GPS1 (G protein pathway suppressor 1), Equus caballus

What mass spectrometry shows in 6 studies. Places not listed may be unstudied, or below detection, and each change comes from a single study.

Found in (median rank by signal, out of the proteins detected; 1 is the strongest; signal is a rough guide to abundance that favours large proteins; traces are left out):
* right ventricle — #1200 of 4600 (1 study)
* right atrium — #1400 of 3900 (2 studies, 1300 to 1400)
* left ventricle — #1300 of 3600 (2 studies, 1200 to 1400)
* left atrium — #1200 of 3100 (3 studies, 680 to 1200)
* articular cartilage — #1300 of 3000 (1 study)
* myofibroblasts — #1700 of 3200 (1 study)
* superficial digital flexor tendon — #2000 of 4600 (1 study)
* deep digital flexor tendon — #1900 of 3900 (1 study)
* common digital extensor tendon — #1900 of 3800 (1 study)